# SNX29P2, Putative protein SNX29P2 in Homo sapiens

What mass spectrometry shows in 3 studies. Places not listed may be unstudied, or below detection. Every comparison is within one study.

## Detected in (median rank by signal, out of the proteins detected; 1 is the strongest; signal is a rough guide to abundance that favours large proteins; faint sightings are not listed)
  Burkitt lymphoma tumor  no. 1500 of 4900 (1 study)

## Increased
  human OCI-Ly18 diffuse large B cell lymphoma cells | EZH2 inhibitor vs DMSO | 1.8-fold (n=4)
  human OCI-Ly18 diffuse large B cell lymphoma cells | DOT1L inhibitor plus EZH2 inhibitor vs DMSO | 1.9-fold (n=4)

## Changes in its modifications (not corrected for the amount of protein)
  S191 phosphorylation (Q8IUI4): washed blood platelets from healthy adult volunteers | CRP-XL (10 µg/ml, 5 min) vs resting | 2.7-fold lower (n=5)